## CXCR2 (C-X-C chemokine receptor type 2), Homo sapiens

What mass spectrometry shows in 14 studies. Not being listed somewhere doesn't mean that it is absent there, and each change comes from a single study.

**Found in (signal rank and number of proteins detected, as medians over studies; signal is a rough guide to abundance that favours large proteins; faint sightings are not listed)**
  neutrophils [no. 1200 of 3200 (3 studies, 990 to 1200)]
  blood neutrophils [no. 1300 of 4000 (7 studies, 690 to 1600)]
  blood [no. 2000 of 3400 (1 study)]
  SKM-1 cells [no. 3700 of 6000 (1 study)]
  ML-2 cells [no. 3900 of 5800 (1 study)]

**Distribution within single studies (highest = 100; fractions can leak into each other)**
  COG-LL-394h cells 100, COG-LL-355h cells 81, MHH-CALL-4 cells 20, NALL-1 cells 15, down to HPB-ALL cells 4

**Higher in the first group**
  purified blood neutrophil granulocytes from humans; leukocyte adhesion deficiency vs healthy: 1.7× (n=3)
  large extracellular vesicles isolated from blood plasma of healthy adults; 7 days storage vs immediate processing, citrate tube: quantified only in Citrate 7 d (n=3)

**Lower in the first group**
  purified blood neutrophil granulocytes from humans; chronic granulomatous disease vs healthy: 1.5× (n=5)

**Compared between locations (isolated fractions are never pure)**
  Homo sapiens; low-density vs normal-density neutrophils, both from G-CSF-treated donors: 42× lower (n=6)
  Homo sapiens; low-density vs normal-density neutrophils, both after surgery: 4.8× lower (n=4)